**D7Ertd443e – (E2-independent) E3 ubiquitin-conjugating enzyme FATS, Mus musculus**

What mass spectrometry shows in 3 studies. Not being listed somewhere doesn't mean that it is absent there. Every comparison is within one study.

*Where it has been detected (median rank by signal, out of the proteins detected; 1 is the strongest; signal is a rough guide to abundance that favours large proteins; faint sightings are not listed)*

  late 2-cell embryo [no. 1400 of 5200 (2 studies, 290 to 2600)]
  late 1-cell embryo [no. 1600 of 5200 (2 studies, 140 to 3000)]
  full-grown oocytes [no. 2300 of 4200 (1 study)]

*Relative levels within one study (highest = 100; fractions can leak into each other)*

  4-cell embryo 100, late 2-cell embryo 71, 8-cell embryo 62, late 1-cell embryo 51, down to MII oocytes 21

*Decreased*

  4F mini-oocytes (day 21) vs in vivo fully grown oocytes — oocyte-like cells (mini-oocytes) induced in culture from mouse embryonic stem cells vs fully grown oocytes collected from ovaries of mice — 8.5x (n=3)
  8F mini-oocytes (day 21) vs in vivo fully grown oocytes — oocyte-like cells (mini-oocytes) induced in culture from mouse embryonic stem cells vs fully grown oocytes collected from ovaries of mice — 11x (n=3)